Title: PF3D7_1324300 (Uncharacterized protein), Plasmodium falciparum

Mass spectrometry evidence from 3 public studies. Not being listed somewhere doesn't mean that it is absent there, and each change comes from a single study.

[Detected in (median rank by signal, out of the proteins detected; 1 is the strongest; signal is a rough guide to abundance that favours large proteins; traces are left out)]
  gametocytes	no. 2500 of 4300 (1 study)
  cultured cells	no. 2800 of 4100 (1 study)
  asexual blood stage (Plasmodium falciparum with Homo sapiens)	no. 3600 of 5900 (1 study)

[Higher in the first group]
  DPL deletion vs wild type, day 6 — Plasmodium falciparum IGP2 gametocytes in cultured human red blood cells — 1.6-fold (n=4)

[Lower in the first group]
  GID1 knockout vs wild type — Plasmodium falciparum parasites in cultured human red blood cells, whole cell lysate — 1.6-fold (n=5)
  GID2 knockout vs wild type — Plasmodium falciparum parasites in cultured human red blood cells, whole cell lysate — 1.9-fold (n=5)

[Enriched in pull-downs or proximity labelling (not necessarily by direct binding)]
  rapalog-induced miniTurbo recruitment to PfVAP vs no rapalog — streptavidin pull-downs from Plasmodium falciparum 3D7 blood-stage parasites expressing 2xFKBP-PfVAP and FRB-miniTurbo — 3-fold (n=3)